== ppp2r2ab, Serine/threonine-protein phosphatase 2A 55 kDa regulatory subunit B, Danio rerio ==

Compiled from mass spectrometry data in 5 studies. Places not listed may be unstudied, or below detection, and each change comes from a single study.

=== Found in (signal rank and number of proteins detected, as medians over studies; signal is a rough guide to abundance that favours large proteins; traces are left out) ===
- embryo [no. 600 of 3800 (1 study)]
- PAC2 cells [no. 1800 of 6400 (1 study)]
- ventricle [no. 2100 of 5000 (1 study)]
- larval trunk [no. 2300 of 5700 (1 study)]
- atrium [no. 2200 of 5300 (1 study)]
- eye [no. 1700 of 2700 (1 study)]